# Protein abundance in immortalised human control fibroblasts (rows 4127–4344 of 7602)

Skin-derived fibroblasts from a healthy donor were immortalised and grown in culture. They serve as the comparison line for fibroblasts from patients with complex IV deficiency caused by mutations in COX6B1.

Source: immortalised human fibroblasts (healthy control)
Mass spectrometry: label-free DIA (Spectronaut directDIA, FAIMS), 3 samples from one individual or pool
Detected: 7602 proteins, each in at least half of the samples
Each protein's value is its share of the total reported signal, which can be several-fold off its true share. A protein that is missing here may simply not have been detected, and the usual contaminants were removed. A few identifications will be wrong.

Gene,Share (ppm)
MGST3,14
CIZ1,14
MED8,14
BCL2L12,14
PHF23,14
SH3KBP1,14
RAMAC,14
NOL8,14
ZC3HC1,14
HDAC3,14
B4GALT4,14
KNL1,14
KIF14,14
NABP1,14
POLR3C,14
TSC22D2,14
SELENOM,14
RASA1,14
CCDC127,14
ARFGAP1,14
CHMP3,14
TMEM183A,14
TBP,14
PLSCR3,14
PLCG1,14
ZYG11B,14
RAI1,14
KIF13A,14
FMN2,14
PEDS1,14
FGFR1,14
WDR44,14
UROD,14
CLK3,14
HAUS6,14
MAP7D3,14
AKAP1,14
FCGRT,14
PTRH1,14
TGFBR3,14
KIAA2013,14
JCAD,14
SLC5A3,14
NME6,14
RIDA,14
ALG11,14
TRIM32,14
MVK,14
SMARCAD1,14
RSRC1,14
PIP5K1C,14
GNA12,14
PPCS,14
WDR6,14
IFIT5,14
GFPT2,14
SLIT2,14
MECR,14
HDHD3,14
TREX1,14
PKP4,14
CBX8,14
STK11IP,14
UBE2R2,14
ITSN1,14
OSMR,14
TOP3A,14
GLMN,14
B4GAT1,14
GPHN,14
TONSL,14
ORC3,14
THAP11,14
WAC,14
STS,14
NCAPH2,14
STX10,14
TEX30,14
CDK16,14
GID8,14
WDR45B,14
PSME4,14
CDC42EP3,14
C6orf120,14
MRPS18C,14
OCIAD2,14
CDS2,14
GUF1,14
SLC25A33,14
ZMYM2,14
RFX1,14
APPL1,14
ELP2,14
KIAA0930,14
PCM1,14
KDM5A,14
SNF8,14
TTN,14
CALCOCO2,14
CDC34,14
ECD,14
RSBN1L,14
SOS1,14
RABGAP1,14
RPP25L,14
SYNC,14
MRGPRF,14
TEX2,14
WARS2,14
DNAJC16,14
ZNF830,14
PSME3IP1,14
SLC30A5,14
TRAPPC4,14
ACOX3,14
PIK3R4,14
MTG1,14
CLP1,14
CNBP,14
CBS,14
NUDCD3,14
MED22,14
SRA1,14
FARP2,14
ROR2,14
BRCA1,14
DAGLB,14
METTL3,14
VPS35L,14
CAMK2B,14
TP53BP2,13
TIMELESS,13
AURKA,13
SERINC1,13
COQ6,13
ATP13A3,13
LUM,13
NECTIN3,13
LAMTOR5,13
ARHGAP35,13
ZC3H7A,13
SLC27A1,13
PAK4,13
PREPL,13
CBX6,13
AARSD1,13
LPAR1,13
LRCH1,13
INO80,13
ACAP2,13
CDK17,13
DBR1,13
GTF2H4,13
MAFF,13
APOBEC3C,13
OCLN,13
CCDC80,13
NUDCD2,13
SLC25A29,13
TAF2,13
ZDHHC17,13
GET1,13
ARFGEF1,13
TYMP,13
HSPB6,13
CAAP1,13
GCC2,13
EHBP1L1,13
DCTN6,13
TTC27,13
NUDT1,13
TMEM177,13
IPO11,13
NMD3,13
ZNF280C,13
HEATR5B,13
GALC,13
GTPBP8,13
EXT1,13
NSUN5,13
MICALL1,13
CERT1,13
SIN3B,13
MRPL42,13
CEP97,13
STK4,13
NUF2,13
NFATC2IP,13
TM2D3,13
FASTKD5,13
DCAF8,13
COQ8B,13
AAK1,13
MED13,13
BRPF1,13
SUMO3,13
APOBEC3F,13
THG1L,13
SLBP,13
ZBTB38,13
TMEM256,13
CREBBP,13
MYL6B,13
VPS33A,13
GNPNAT1,13
FANCI,13
FBXO38,13
GMPR2,13
MAD2L2,13
SLC38A7,13
TAF5,13
NCS1,13
KIAA1217,13
SKIC3,13
HAUS8,13
ADI1,13
UPF3B,13
NAE1,13